Title: Bos taurus GCA, Grancalcin [F1N7I6]

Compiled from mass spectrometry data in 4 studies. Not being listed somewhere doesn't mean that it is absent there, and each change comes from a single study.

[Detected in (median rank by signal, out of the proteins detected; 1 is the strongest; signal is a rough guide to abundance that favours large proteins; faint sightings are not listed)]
- blastocyst; #1100 of 2200 (2 studies, 750 to 1400)
- endometrial epithelial cells; #1100 of 1700 (1 study)
- anterior pituitary; #2400 of 3800 (1 study)